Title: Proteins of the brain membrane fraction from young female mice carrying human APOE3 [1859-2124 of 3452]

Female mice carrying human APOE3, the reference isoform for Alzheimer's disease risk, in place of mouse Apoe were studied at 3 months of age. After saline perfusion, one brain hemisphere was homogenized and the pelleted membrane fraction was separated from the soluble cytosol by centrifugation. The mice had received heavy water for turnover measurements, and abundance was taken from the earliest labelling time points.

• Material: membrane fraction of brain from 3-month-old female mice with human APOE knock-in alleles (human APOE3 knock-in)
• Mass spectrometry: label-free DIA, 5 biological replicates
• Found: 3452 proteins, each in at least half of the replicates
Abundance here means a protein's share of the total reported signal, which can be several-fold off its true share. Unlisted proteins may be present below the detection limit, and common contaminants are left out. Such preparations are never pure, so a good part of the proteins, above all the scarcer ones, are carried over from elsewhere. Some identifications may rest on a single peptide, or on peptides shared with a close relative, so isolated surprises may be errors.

• Gucy1b1 Guanylate cyclase soluble subunit beta-1 [O54865] [56 ppm, known location: cytoplasm]
• Arhgap44 Rho GTPase-activating protein 44 [Q5SSM3] [56 ppm, known location: cell projection and dendritic spine]
• Scn1a Sodium channel protein type 1 subunit alpha [A2APX8] [56 ppm, known location: cell membrane]
• Ccdc136 Coiled-coil domain-containing protein 136 [Q3TVA9] [56 ppm, known location: cytoplasmic vesicle and secretory vesicle]
• Rbbp4 Histone-binding protein RBBP4 [Q60972] [56 ppm, known location: nucleus and chromosome]
• Stx6 Syntaxin-6 [Q9JKK1] [56 ppm, known location: Golgi and recycling endosome membrane]
• Hcn1 Potassium/sodium hyperpolarization-activated cyclic nucleotide-gated channel 1 [O88704] [56 ppm, known location: cell membrane]
• Kcna6 Potassium voltage-gated channel subfamily A member 6 [Q61923] [56 ppm, seen in 4 of 5, known location: cell membrane]
• Hip1r Huntingtin-interacting protein 1-related protein [Q9JKY5] [56 ppm, known location: cytoplasm and perinuclear region]
• Aco1 Cytoplasmic aconitate hydratase [P28271] [55 ppm, known location: cytoplasm and cytosol]
• Acot11 Acyl-coenzyme A thioesterase 11 [Q8VHQ9] [55 ppm, known location: mitochondrion and cytoplasm]
• Suclg2 Succinate--CoA ligase [GDP-forming] subunit beta, mitochondrial [Q9Z2I8] [55 ppm, known location: mitochondrion]
• Dnajb6 DnaJ homolog subfamily B member 6 [O54946] [55 ppm, known location: cytoplasm and perinuclear region]
• Tmem205 Transmembrane protein 205 [Q91XE8] [55 ppm, known location: membrane]
• Rbm46 Probable RNA-binding protein 46 [P86049] [55 ppm, seen in 3 of 5, known location: cytoplasm]
• Tinagl1 Tubulointerstitial nephritis antigen-like [Q99JR5] [55 ppm, known location: secreted]
• Dctn4 Dynactin subunit 4 [Q8CBY8] [55 ppm, known location: cytoplasm and cytoskeleton]
• Tmed2 Transmembrane emp24 domain-containing protein 2 [Q9R0Q3] [55 ppm, known location: cytoplasmic vesicle membrane and cytoplasmic vesicle]
• Eif4g2 Eukaryotic translation initiation factor 4 gamma 2 [Q62448] [55 ppm]
• Rps27 Small ribosomal subunit protein eS27 [Q6ZWU9] [55 ppm, known location: cytoplasm and nucleus]
• Sf3b1 Splicing factor 3B subunit 1 [Q99NB9] [55 ppm, known location: nucleus]
• Grpel1 GrpE protein homolog 1, mitochondrial [Q99LP6] [55 ppm, known location: mitochondrion]
• Gsr Glutathione reductase, mitochondrial [P47791] [55 ppm, known location: mitochondrion and cytoplasm]
• Rras Ras-related protein R-Ras [P10833] [55 ppm, known location: cell membrane]
• Dao D-amino-acid oxidase [P18894] [55 ppm, known location: peroxisome and cytoplasm]
• Rmdn1 Regulator of microtubule dynamics protein 1 [Q9DCV4] [55 ppm, known location: cytoplasm and cytoskeleton]
• Cirbp Cold-inducible RNA-binding protein [P60824] [55 ppm, known location: nucleus and nucleoplasm]
• Letmd1 LETM1 domain-containing protein 1 [Q924L1] [55 ppm, known location: mitochondrion and nucleus]
• Sdhc Succinate dehydrogenase cytochrome b560 subunit, mitochondrial [Q9CZB0] [54 ppm, known location: mitochondrion]
• Rasgrf1 Ras-specific guanine nucleotide-releasing factor 1 [P27671] [54 ppm]
• Usp9x Ubiquitin carboxyl-terminal hydrolase 9X [P70398] [54 ppm, known location: cytoplasm and cytosol]
• Tubg1 Tubulin gamma-1 chain [P83887] [54 ppm, known location: cytoplasm and cytoskeleton]
• Isca2 Iron-sulfur cluster assembly 2 homolog, mitochondrial [Q9DCB8] [54 ppm, known location: mitochondrion]
• Dhx15 ATP-dependent RNA helicase DHX15 [O35286] [54 ppm, known location: nucleus and nucleolus]
• Grm1 Metabotropic glutamate receptor 1 [P97772] [54 ppm, known location: cell membrane and postsynaptic cell membrane]
• Tnc Tenascin [Q80YX1] [54 ppm, known location: secreted and extracellular space]
• Plcl2 Inactive phospholipase C-like protein 2 [Q8K394] [54 ppm, known location: cytoplasm]
• Sp9 Transcription factor Sp9 [Q64HY3] [54 ppm, seen in 3 of 5, known location: nucleus]
• Fmnl1 Formin-like protein 1 [Q9JL26] [54 ppm, known location: cytoplasm and cell membrane]
• Rap1gap Rap1 GTPase-activating protein 1 [A2ALS5] [54 ppm, known location: Golgi]
• Clybl Citramalyl-CoA lyase, mitochondrial [Q8R4N0] [54 ppm, known location: mitochondrion]
• Kpna1 Importin subunit alpha-5 [Q60960] [54 ppm, known location: cytoplasm and nucleus]
• Pdcd10 Programmed cell death protein 10 [Q8VE70] [53 ppm, known location: cytoplasm and Golgi]
• Tpbg Trophoblast glycoprotein [Q9Z0L0] [53 ppm, known location: cell membrane]
• Pls3 Plastin-3 [Q99K51] [53 ppm, known location: cytoplasm]
• Rdh11 Retinol dehydrogenase 11 [Q9QYF1] [53 ppm, known location: endoplasmic reticulum]
• Crk Adapter molecule crk [Q64010] [53 ppm, known location: cytoplasm and cell membrane]
• Yars1 Tyrosine--tRNA ligase, cytoplasmic [Q91WQ3] [53 ppm, known location: cytoplasm and nucleus]
• L2hgdh L-2-hydroxyglutarate dehydrogenase, mitochondrial [Q91YP0] [53 ppm, known location: mitochondrion]
• Rab4a Ras-related protein Rab-4A [P56371] [53 ppm, known location: membrane and cytoplasm]
• Nudc Nuclear migration protein nudC [O35685] [53 ppm, known location: cytoplasm and cytoskeleton]
• Bub3 Mitotic checkpoint protein BUB3 [Q9WVA3] [53 ppm, known location: nucleus and chromosome]
• Nmt1 Glycylpeptide N-tetradecanoyltransferase 1 [O70310] [53 ppm, known location: cytoplasm and cytosol]
• Kdsr 3-ketodihydrosphingosine reductase [Q6GV12] [53 ppm, known location: endoplasmic reticulum]
• Gak Cyclin-G-associated kinase [Q99KY4] [53 ppm, known location: cytoplasm and perinuclear region]
• Dgke Diacylglycerol kinase epsilon [Q9R1C6] [53 ppm, known location: membrane and cytoplasm]
• Map6d1 MAP6 domain-containing protein 1 [Q14BB9] [53 ppm, known location: Golgi and cytoplasm]
• Mtmr1 Phosphatidylinositol-3-phosphate phosphatase MTMR1 [Q9Z2C4] [53 ppm, known location: cell membrane and cytoplasm]
• Fam171b Protein FAM171B [Q14CH0] [53 ppm, known location: cytoplasmic granule and membrane]
• Copb2 Coatomer subunit beta' [O55029] [52 ppm, known location: cytoplasm and cytosol]
• Fbxl16 F-box/LRR-repeat protein 16 [A2RT62] [52 ppm]
• Spr Sepiapterin reductase [Q64105] [52 ppm, known location: cytoplasm]
• Iqsec3 IQ motif and SEC7 domain-containing protein 3 [Q3TES0] [52 ppm, known location: cytoplasm and postsynaptic density]
• Eloc Elongin-C [P83940] [52 ppm, seen in 3 of 5, known location: nucleus]
• Mblac2 Acyl-coenzyme A thioesterase MBLAC2 [Q8BL86] [52 ppm, known location: endoplasmic reticulum and cell membrane]
• Fmn2 Formin-2 [Q9JL04] [52 ppm, known location: cytoplasm and cytoskeleton]
• Dmac2l ATP synthase subunit s, mitochondrial [Q9CRA7] [52 ppm, known location: mitochondrion]
• Folh1 Glutamate carboxypeptidase 2 [O35409] [52 ppm, known location: cell membrane]
• Cops7a COP9 signalosome complex subunit 7a [Q9CZ04] [52 ppm, known location: cytoplasm and nucleus]
• Bcr Breakpoint cluster region protein [Q6PAJ1] [52 ppm, known location: postsynaptic density and cell projection]
• Mmut Methylmalonyl-CoA mutase, mitochondrial [P16332] [52 ppm, known location: mitochondrion and cytoplasm]
• Sugt1 Protein SGT1 homolog [Q9CX34] [52 ppm, known location: cytoplasm and nucleus]
• Nherf2 Na(+)/H(+) exchange regulatory cofactor NHE-RF2 [Q9JHL1] [52 ppm, known location: endomembrane system and nucleus]
• Psma2 Proteasome subunit alpha type-2 [P49722] [52 ppm, known location: cytoplasm and nucleus]
• Psap Prosaposin [Q61207] [52 ppm, known location: secreted and lysosome]
• Ppp1r21 Protein phosphatase 1 regulatory subunit 21 [Q3TDD9] [52 ppm, known location: early endosome]
• Apbb1 Amyloid beta precursor protein binding family B member 1 [Q9QXJ1] [52 ppm, known location: cell membrane and cytoplasm]
• Stub1 E3 ubiquitin-protein ligase CHIP [Q9WUD1] [52 ppm, known location: cytoplasm and nucleus]
• Dmd Dystrophin [P11531] [52 ppm, known location: cell membrane and sarcolemma]
• Thrap3 Thyroid hormone receptor-associated protein 3 [Q569Z6] [52 ppm, known location: nucleus and nucleoplasm]
• Ranbp2 E3 SUMO-protein ligase RanBP2 [Q9ERU9] [51 ppm, known location: nucleus and nuclear pore complex]
• Itm2c Integral membrane protein 2C [Q91VK4] [51 ppm, known location: lysosome and cell membrane]
• Capn5 Calpain-5 [O08688] [51 ppm]
• Osbp Oxysterol-binding protein 1 [Q3B7Z2] [51 ppm, known location: cytoplasm and cytosol]
• Tpr Nucleoprotein TPR [F6ZDS4] [51 ppm, known location: nucleus and nuclear pore complex]
• Sumo2 Small ubiquitin-related modifier 2 [P61957] [51 ppm, known location: nucleus and pml body]
• Zdhhc5 Palmitoyltransferase ZDHHC5 [Q8VDZ4] [51 ppm, known location: cell membrane]
• Slc6a7 Sodium-dependent proline transporter [Q6PGE7] [51 ppm, known location: synaptic cell membrane]
• Rab11fip5 Rab11 family-interacting protein 5 [Q8R361] [51 ppm, known location: cytoplasm and recycling endosome membrane]
• Zfr Zinc finger RNA-binding protein [O88532] [51 ppm, known location: nucleus and cytoplasm]
• Prkca Protein kinase C alpha type [P20444] [51 ppm, known location: cytoplasm and cell membrane]
• Tmem121b Transmembrane protein 121B [Q99MX7] [51 ppm]
• Mpst 3-mercaptopyruvate sulfurtransferase [Q99J99] [51 ppm, known location: cytoplasm and mitochondrion]
• Appl1 DCC-interacting protein 13-alpha [Q8K3H0] [51 ppm, known location: early endosome membrane and nucleus]
• Psmb5 Proteasome subunit beta type-5 [O55234] [51 ppm, known location: cytoplasm and nucleus]
• Capns1 Calpain small subunit 1 [O88456] [51 ppm, known location: cytoplasm and cell membrane]
• Serbp1 SERPINE1 mRNA-binding protein 1 [Q9CY58] [51 ppm, known location: cytoplasm and nucleus]
• Slc39a10 Zinc transporter ZIP10 [Q6P5F6] [51 ppm, known location: cell membrane and apical cell membrane]
• Ntrk3 NT-3 growth factor receptor [Q6VNS1] [51 ppm, known location: membrane]
• Pde6d Retinal rod rhodopsin-sensitive cGMP 3',5'-cyclic phosphodiesterase subunit delta [O55057] [51 ppm, known location: cytoplasm and cytosol]
• Elmod1 ELMO domain-containing protein 1 [Q3V1U8] [51 ppm, seen in 3 of 5]
• Ergic1 Endoplasmic reticulum-Golgi intermediate compartment protein 1 [Q9DC16] [51 ppm, known location: endoplasmic reticulum and Golgi]
• Nectin1 Nectin-1 [Q9JKF6] [51 ppm, known location: cell membrane and cell junction]
• Atcay Caytaxin [Q8BHE3] [51 ppm, known location: cell projection and axon]
• Plgrkt Plasminogen receptor (KT) [Q9D3P8] [51 ppm, known location: cell membrane]
• S100a1 Protein S100-A1 [P56565] [51 ppm, known location: cytoplasm and sarcoplasmic reticulum]
• Dip2b Disco-interacting protein 2 homolog B [Q3UH60] [50 ppm, known location: cell projection and dendrite]
• Erp44 Endoplasmic reticulum resident protein 44 [Q9D1Q6] [50 ppm, known location: endoplasmic reticulum]
• Golga7 Golgin subfamily A member 7 [Q91W53] [50 ppm, seen in 3 of 5, known location: Golgi]
• Dhrs4 Dehydrogenase/reductase SDR family member 4 [Q99LB2] [50 ppm, known location: peroxisome]
• Ap1g1 AP-1 complex subunit gamma-1 [P22892] [50 ppm, known location: Golgi and cytoplasmic vesicle]
• Pigs GPI-anchor transamidase component PIGS [Q6PD26] [50 ppm, known location: endoplasmic reticulum]
• Eml2 Echinoderm microtubule-associated protein-like 2 [Q7TNG5] [50 ppm, known location: cytoplasm and cytoskeleton]
• Dhrs7 Dehydrogenase/reductase SDR family member 7 [Q9CXR1] [50 ppm, known location: endoplasmic reticulum]
• Reep1 Receptor expression-enhancing protein 1 [Q8BGH4] [50 ppm, known location: membrane and mitochondrion]
• Cse1l Exportin-2 [Q9ERK4] [50 ppm, known location: cytoplasm and nucleus]
• Pdp1 [Pyruvate dehydrogenase [acetyl-transferring]]-phosphatase 1, mitochondrial [Q3UV70] [50 ppm, known location: mitochondrion]
• Ptprn2 Receptor-type tyrosine-protein phosphatase N2 [P80560] [50 ppm, known location: cytoplasmic vesicle and secretory vesicle membrane]
• Pafah1b3 Platelet-activating factor acetylhydrolase IB subunit alpha1 [Q61205] [50 ppm, seen in 3 of 5, known location: cytoplasm]
• Sez6l2 Seizure 6-like protein 2 [Q4V9Z5] [50 ppm, known location: cell membrane and endoplasmic reticulum]
• Esyt1 Extended synaptotagmin-1 [Q3U7R1] [50 ppm, known location: endoplasmic reticulum and cell membrane]
• Arhgef4 Rho guanine nucleotide exchange factor 4 [Q7TNR9] [50 ppm, seen in 3 of 5, known location: cytoplasm]
• Grm7 Metabotropic glutamate receptor 7 [Q68ED2] [50 ppm, known location: cell membrane]
• Osbpl1a Oxysterol-binding protein-related protein 1 [Q91XL9] [50 ppm, known location: late endosome]
• Dbt Lipoamide acyltransferase component of branched-chain alpha-keto acid dehydrogenase complex, mitochondrial [P53395] [50 ppm, known location: mitochondrion]
• Ppt1 Palmitoyl-protein thioesterase 1 [O88531] [50 ppm, known location: lysosome and secreted]
• Lrrtm1 Leucine-rich repeat transmembrane neuronal protein 1 [Q8K377] [50 ppm, known location: cell membrane and postsynaptic cell membrane]
• Wasl Actin nucleation-promoting factor WASL [Q91YD9] [50 ppm, known location: cytoplasm and cytoskeleton]
• Ptrh2 Peptidyl-tRNA hydrolase 2, mitochondrial [Q8R2Y8] [50 ppm, known location: mitochondrion]
• Tppp3 Tubulin polymerization-promoting protein family member 3 [Q9CRB6] [50 ppm, known location: cytoplasm and cytoskeleton]
• Diras1 GTP-binding protein Di-Ras1 [Q91Z61] [50 ppm, known location: cell membrane]
• Dzank1 Double zinc ribbon and ankyrin repeat-containing protein 1 [Q8C008] [50 ppm, seen in 3 of 5, known location: cytoplasm and cytoskeleton]
• Ptbp1 Polypyrimidine tract-binding protein 1 [P17225] [50 ppm, known location: nucleus]
• Echdc1 Ethylmalonyl-CoA decarboxylase [Q9D9V3] [49 ppm, seen in 3 of 5, known location: cytoplasm and cytosol]
• Shisa6 Protein shisa-6 [Q3UH99] [49 ppm, known location: postsynaptic density membrane]
• Psmd7 26S proteasome non-ATPase regulatory subunit 7 [P26516] [49 ppm]
• Ranbp1 Ran-specific GTPase-activating protein [P34022] [49 ppm, seen in 4 of 5]
• Elmo1 Engulfment and cell motility protein 1 [Q8BPU7] [49 ppm, known location: cytoplasm and cell membrane]
• Agpat5 1-acyl-sn-glycerol-3-phosphate acyltransferase epsilon [Q9D1E8] [49 ppm, known location: endoplasmic reticulum and nucleus]
• Sarnp SAP domain-containing ribonucleoprotein [Q9D1J3] [49 ppm, known location: nucleus]
• Slc44a2 Choline transporter-like protein 2 [Q8BY89] [49 ppm, known location: cell membrane and mitochondrion]
• Exoc1 Exocyst complex component 1 [Q8R3S6] [49 ppm, known location: midbody and midbody ring]
• Itgav Integrin alpha-V [P43406] [49 ppm, known location: cell membrane and cell junction]
• Strn3 Striatin-3 [Q9ERG2] [49 ppm, known location: cytoplasm and membrane]
• Wdr48 WD repeat-containing protein 48 [Q8BH57] [49 ppm, known location: nucleus and cytoplasm]
• Enah Protein enabled homolog [Q03173] [49 ppm, known location: cytoplasm and cytoskeleton]
• Eif3b Eukaryotic translation initiation factor 3 subunit B [Q8JZQ9] [49 ppm, known location: cytoplasm and stress granule]
• Eif3i Eukaryotic translation initiation factor 3 subunit I [Q9QZD9] [49 ppm, known location: cytoplasm]
• Thnsl1 Threonine synthase-like 1 [Q8BH55] [49 ppm]
• Srgap2 SLIT-ROBO Rho GTPase-activating protein 2 [Q91Z67] [49 ppm, known location: cell membrane and cell projection]
• Rmnd1 Required for meiotic nuclear division protein 1 homolog [Q8CI78] [49 ppm, known location: mitochondrion]
• Uba1y Ubiquitin-like modifier-activating enzyme 1 Y [P31254] [49 ppm, seen in 4 of 5]
• Pdpk1 3-phosphoinositide-dependent protein kinase 1 [Q9Z2A0] [49 ppm, known location: cytoplasm and nucleus]
• C1qa Complement C1q subcomponent subunit A [P98086] [49 ppm, known location: secreted and cell surface]
• Mtss2 Protein MTSS 2 [Q6P9S0] [49 ppm, known location: cytoplasm and cell projection]
• Snph Syntaphilin [Q80U23] [49 ppm, known location: membrane and synapse]
• Tpm4 Tropomyosin alpha-4 chain [Q6IRU2] [49 ppm, known location: cytoplasm and cytoskeleton]
• Sub1 Activated RNA polymerase II transcriptional coactivator p15 [P11031] [49 ppm, seen in 3 of 5, known location: nucleus]
• Ktn1 Kinectin [Q61595] [49 ppm, known location: endoplasmic reticulum]
• Apba2 Amyloid-beta A4 precursor protein-binding family A member 2 [P98084] [49 ppm, seen in 3 of 5]
• Cpne1 Copine-1 [Q8C166] [49 ppm, known location: nucleus and cytoplasm]
• Abcg2 Broad substrate specificity ATP-binding cassette transporter ABCG2 [Q7TMS5] [49 ppm, seen in 4 of 5, known location: cell membrane and apical cell membrane]
• Xpo7 Exportin-7 [Q9EPK7] [49 ppm, seen in 3 of 5, known location: cytoplasm and nucleus]
• Tmx1 Thioredoxin-related transmembrane protein 1 [Q8VBT0] [49 ppm, seen in 4 of 5, known location: endoplasmic reticulum and mitochondrion]
• Psmb3 Proteasome subunit beta type-3 [Q9R1P1] [49 ppm, known location: cytoplasm and nucleus]
• Nif3l1 NIF3-like protein 1 [Q9EQ80] [49 ppm, known location: cytoplasm and nucleus]
• Nars1 Asparagine--tRNA ligase, cytoplasmic [Q8BP47] [48 ppm, known location: cytoplasm]
• Hsdl2 Hydroxysteroid dehydrogenase-like protein 2 [Q2TPA8] [48 ppm, known location: peroxisome and mitochondrion]
• Hgs Hepatocyte growth factor-regulated tyrosine kinase substrate [Q99LI8] [48 ppm, known location: cytoplasm and early endosome membrane]
• Ncstn Nicastrin [P57716] [48 ppm, known location: membrane and cytoplasmic vesicle membrane]
• Bcas3 BCAS3 microtubule associated cell migration factor [Q8CCN5] [48 ppm, known location: nucleus and cytoplasm]
• Mapre1 Microtubule-associated protein RP/EB family member 1 [Q61166] [48 ppm, known location: cytoplasm and cytoskeleton]
• Pgs1 CDP-diacylglycerol--glycerol-3-phosphate 3-phosphatidyltransferase, mitochondrial [Q8BHF7] [48 ppm, known location: mitochondrion]
• Emd Emerin [O08579] [48 ppm, known location: nucleus]
• Comt Catechol O-methyltransferase [O88587] [48 ppm, known location: cytoplasm and cell membrane]
• Vps53 Vacuolar protein sorting-associated protein 53 homolog [Q8CCB4] [48 ppm, known location: Golgi and endosome membrane]
• Psmb6 Proteasome subunit beta type-6 [Q60692] [48 ppm, known location: cytoplasm and nucleus]
• Slc25a42 Mitochondrial coenzyme A transporter SLC25A42 [Q8R0Y8] [48 ppm, known location: mitochondrion]
• Vgf Neurosecretory protein VGF [Q0VGU4] [48 ppm, known location: secreted and cytoplasmic vesicle]
• Wnk2 Serine/threonine-protein kinase WNK2 [Q3UH66] [48 ppm, known location: cytoplasm and cell membrane]
• Hsd11b1 11-beta-hydroxysteroid dehydrogenase 1 [P50172] [48 ppm, known location: endoplasmic reticulum]
• Ndufaf4 NADH dehydrogenase [ubiquinone] 1 alpha subcomplex assembly factor 4 [Q9D1H6] [48 ppm, known location: mitochondrion and membrane]
• Cers1 Ceramide synthase 1 [P27545] [48 ppm, known location: endoplasmic reticulum]
• Gsta4 Glutathione S-transferase A4 [P24472] [48 ppm, known location: cytoplasm]
• Chmp3 Charged multivesicular body protein 3 [Q9CQ10] [47 ppm, seen in 3 of 5, known location: cytoplasm and cytosol]
• Cracr2a EF-hand calcium-binding domain-containing protein 4B [Q3UP38] [47 ppm, seen in 3 of 5, known location: cytoplasm and cytoskeleton]
• Uqcc2 Ubiquinol-cytochrome c reductase complex assembly factor 2 [Q9CQY6] [47 ppm, known location: mitochondrion]
• Stx16 Syntaxin-16 [Q8BVI5] [47 ppm, known location: Golgi]
• Cadps2 Calcium-dependent secretion activator 2 [Q8BYR5] [47 ppm, known location: cytoplasmic vesicle membrane and synapse]
• Begain Brain-enriched guanylate kinase-associated protein [Q68EF6] [47 ppm, known location: cytoplasm and membrane]
• Psmd11 26S proteasome non-ATPase regulatory subunit 11 [Q8BG32] [47 ppm]
• Miga2 Mitoguardin 2 [Q8BK03] [47 ppm, known location: mitochondrion]
• Dgki Diacylglycerol kinase iota [D3YWQ0] [47 ppm, known location: cell projection and axon]
• Eml1 Echinoderm microtubule-associated protein-like 1 [Q05BC3] [47 ppm, seen in 3 of 5, known location: cytoplasm and perinuclear region]
• Tnpo2 Transportin-2 [Q99LG2] [47 ppm, seen in 4 of 5, known location: cytoplasm and nucleus]
• Nme3 Nucleoside diphosphate kinase 3 [Q9WV85] [47 ppm, known location: mitochondrion and cytoplasm]
• Coq9 Ubiquinone biosynthesis protein COQ9, mitochondrial [Q8K1Z0] [47 ppm, known location: mitochondrion]
• Prickle2 Prickle-like protein 2 [Q80Y24] [47 ppm, known location: nucleus]
• Trp53i11 Tumor protein p53-inducible protein 11 [Q4QQM4] [47 ppm, known location: membrane]
• Gatd1 Glutamine amidotransferase-like class 1 domain-containing protein 1 [Q8BFQ8] [47 ppm, known location: secreted and early endosome]
• Cfl2 Cofilin-2 [P45591] [47 ppm, known location: nucleus and cytoplasm]
• Map2k4 Dual specificity mitogen-activated protein kinase kinase 4 [P47809] [47 ppm, known location: cytoplasm and nucleus]
• Itfg1 T-cell immunomodulatory protein [Q99KW9] [47 ppm, known location: secreted and membrane]
• Csnk1a1 Casein kinase I isoform alpha [Q8BK63] [47 ppm, known location: cytoplasm and cytoskeleton]
• Ppp2r5b Serine/threonine-protein phosphatase 2A 56 kDa regulatory subunit beta isoform [Q6PD28] [47 ppm, known location: cytoplasm]
• Mprip Myosin phosphatase Rho-interacting protein [P97434] [47 ppm, known location: cytoplasm and cytoskeleton]
• Me1 NADP-dependent malic enzyme [P06801] [46 ppm, known location: cytoplasm]
• Cpt1c Palmitoyl thioesterase CPT1C [Q8BGD5] [46 ppm, known location: synapse and cell projection]
• Magoh Protein mago nashi homolog [P61327] [46 ppm, seen in 3 of 5, known location: nucleus and cytoplasm]
• Emc2 ER membrane protein complex subunit 2 [Q9CRD2] [46 ppm, known location: endoplasmic reticulum]
• Dag1 Dystroglycan 1 [Q62165] [46 ppm, known location: secreted and extracellular space]
• Pgd 6-phosphogluconate dehydrogenase, decarboxylating [Q9DCD0] [46 ppm, known location: cytoplasm]
• Vps13c Intermembrane lipid transfer protein VPS13C [Q8BX70] [46 ppm, known location: mitochondrion and lipid droplet]
• Atxn10 Ataxin-10 [P28658] [46 ppm, known location: cytoplasm and perinuclear region]
• Btbd8 BTB/POZ domain-containing protein 8 [D3YUB6] [46 ppm, known location: cell projection and axon]
• Myh11 Myosin-11 [O08638] [46 ppm, known location: melanosome and cytoplasm]
• Hdlbp Vigilin [Q8VDJ3] [46 ppm, known location: cytoplasm and nucleus]
• Wdr47 WD repeat-containing protein 47 [Q8CGF6] [46 ppm, known location: cytoplasm and cytoskeleton]
• Snx2 Sorting nexin-2 [Q9CWK8] [46 ppm, known location: early endosome membrane and cell projection]
• Prmt8 Protein arginine N-methyltransferase 8 [Q6PAK3] [46 ppm, seen in 4 of 5, known location: cell membrane]
• Sugp2 SURP and G-patch domain-containing protein 2 [Q8CH09] [46 ppm, seen in 4 of 5, known location: nucleus]
• App Amyloid-beta precursor protein [P12023] [46 ppm, known location: cell membrane and membrane]
• Gripap1 GRIP1-associated protein 1 [Q8VD04] [46 ppm, known location: early endosome membrane and recycling endosome membrane]
• Bag5 BAG family molecular chaperone regulator 5 [Q8CI32] [46 ppm]
• Cbr3 Carbonyl reductase [NADPH] 3 [Q8K354] [46 ppm, seen in 3 of 5, known location: cytoplasm]
• Cul3 Cullin-3 [Q9JLV5] [46 ppm, known location: nucleus and Golgi]
• Nf1 Neurofibromin [Q04690] [46 ppm, known location: nucleus and nucleolus]
• Pea15 Astrocytic phosphoprotein PEA-15 [Q62048] [46 ppm, known location: cytoplasm]
• Cpm Carboxypeptidase M [Q80V42] [46 ppm, known location: cell membrane]
• Psmd1 26S proteasome non-ATPase regulatory subunit 1 [Q3TXS7] [46 ppm]
• Cep170 Centrosomal protein of 170 kDa [Q6A065] [46 ppm, known location: cytoplasm and cytoskeleton]
• Scamp4 Secretory carrier-associated membrane protein 4 [Q9JKV5] [46 ppm, seen in 3 of 5, known location: membrane]
• Mast1 Microtubule-associated serine/threonine-protein kinase 1 [Q9R1L5] [46 ppm, seen in 3 of 5, known location: cell membrane and cytoplasm]
• Adck1 AarF domain-containing protein kinase 1 [Q9D0L4] [46 ppm, known location: mitochondrion]
• Eif3a Eukaryotic translation initiation factor 3 subunit A [P23116] [46 ppm, known location: cytoplasm and cytoskeleton]
• Vps13a Intermembrane lipid transfer protein VPS13A [Q5H8C4] [46 ppm, known location: mitochondrion and endoplasmic reticulum]
• Snx4 Sorting nexin-4 [Q91YJ2] [45 ppm, known location: early endosome and early endosome membrane]
• Fkbp1b Peptidyl-prolyl cis-trans isomerase FKBP1B [Q9Z2I2] [45 ppm, known location: cytoplasm and sarcoplasmic reticulum]
• Vamp3 Vesicle-associated membrane protein 3 [P63024] [45 ppm, known location: early endosome membrane and recycling endosome membrane]
• Sparcl1 SPARC-like protein 1 [P70663] [45 ppm, known location: secreted and extracellular space]
• Hexb Beta-hexosaminidase subunit beta [P20060] [45 ppm, known location: lysosome and cytoplasmic vesicle]
• Dcakd Dephospho-CoA kinase domain-containing protein [Q8BHC4] [45 ppm]
• Gipc1 PDZ domain-containing protein GIPC1 [Q9Z0G0] [45 ppm, known location: cytoplasm and membrane]
• Cryzl2 Quinone oxidoreductase-like protein 2 [Q3UNZ8] [45 ppm]
• Ssbp1 Single-stranded DNA-binding protein, mitochondrial [Q9CYR0] [45 ppm, known location: mitochondrion]
• Numb Protein numb homolog [Q9QZS3] [45 ppm, known location: cell membrane and endosome membrane]
• Eif3l Eukaryotic translation initiation factor 3 subunit L [Q8QZY1] [45 ppm, known location: cytoplasm]
• Banf1 Barrier-to-autointegration factor [O54962] [45 ppm, known location: nucleus and chromosome]
• Dusp15 Dual specificity protein phosphatase 15 [Q8R4V2] [45 ppm, known location: cell membrane]
• Slc39a6 Zinc transporter ZIP6 [Q8C145] [45 ppm, seen in 3 of 5, known location: cell membrane and cell projection]
• Bcam Basal cell adhesion molecule [Q9R069] [45 ppm, known location: cell membrane]
• Pdxdc1 Pyridoxal-dependent decarboxylase domain-containing protein 1 [Q99K01] [45 ppm]
• Txndc12 Thioredoxin domain-containing protein 12 [Q9CQU0] [45 ppm, known location: endoplasmic reticulum]
• Vars1 Valine--tRNA ligase [Q9Z1Q9] [45 ppm]
• Pptc7 Protein phosphatase PTC7 homolog [Q6NVE9] [45 ppm, known location: mitochondrion]
• Exoc5 Exocyst complex component 5 [Q3TPX4] [44 ppm, known location: cytoplasm and midbody]
• Slc20a2 Sodium-dependent phosphate transporter 2 [Q80UP8] [44 ppm, known location: cell membrane and apical cell membrane]
• Sema7a Semaphorin-7A [Q9QUR8] [44 ppm, known location: cell membrane]
• Dap3 Small ribosomal subunit protein mS29 [Q9ER88] [44 ppm, known location: mitochondrion]
• Apex1 DNA repair nuclease/redox regulator APEX1 [P28352] [44 ppm, known location: nucleus and nucleolus]
• Golga2 Golgin subfamily A member 2 [Q921M4] [44 ppm, seen in 3 of 5, known location: Golgi and endoplasmic reticulum]
• Isca1 Iron-sulfur cluster assembly 1 homolog, mitochondrial [Q9D924] [44 ppm, known location: mitochondrion]
• Spata2l Spermatogenesis-associated protein 2-like protein [Q8BNN1] [44 ppm]
• Scyl2 SCY1-like protein 2 [Q8CFE4] [44 ppm, known location: cytoplasmic vesicle and clathrin-coated vesicle]
• Pmpca Mitochondrial-processing peptidase subunit alpha [Q9DC61] [44 ppm, known location: mitochondrion]
• Ptgr3 Prostaglandin reductase-3 [Q8BGC4] [44 ppm, known location: peroxisome]